# PDF1.1 – Defensin-like protein 13, Arabidopsis thaliana [P30224]

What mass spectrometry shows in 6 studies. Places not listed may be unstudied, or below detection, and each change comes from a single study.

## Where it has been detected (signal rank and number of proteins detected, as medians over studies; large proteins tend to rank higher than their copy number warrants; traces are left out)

- seed; rank 54 of 4600 (2 studies, 42 to 66)
- leaf; rank 1900 of 3700 (1 study)

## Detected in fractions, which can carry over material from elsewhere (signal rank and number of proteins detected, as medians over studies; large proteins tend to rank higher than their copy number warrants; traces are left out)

- seed, heat-stable proteome; rank 9 of 250 (1 study)
- germinating seed, heat-stable proteome; rank 20 of 490 (1 study)
- seed, polysomes; rank 120 of 5300 (1 study)
- seed, monosomes; rank 230 of 6300 (1 study)
- seedling, heat-stable proteome; rank 120 of 650 (1 study)

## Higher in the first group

- Cvi-0 vs Col-0, imbibed seeds, monosomal fraction — seeds of Arabidopsis thaliana accession Cvi-0 vs seeds of Arabidopsis thaliana accession Col-0 — 4-fold (n=3)
- rof1 rof2 double mutant vs wild type, both at 22 °C — rof1 rof2 double mutant Arabidopsis thaliana seedlings vs wild-type Arabidopsis thaliana seedlings — 7.3-fold (n=3)

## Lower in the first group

- 48 h vs 26 h after imbibition — seeds of Arabidopsis thaliana Col-0 — 7.4-fold (n=3)
- 72 h vs 48 h after imbibition — seeds of Arabidopsis thaliana Col-0 — 3.8-fold (n=3)
- imbibed (48 h) vs after-ripened seeds, monosomal fraction — seeds of Arabidopsis thaliana accession Col-0 — 7.6-fold (n=3)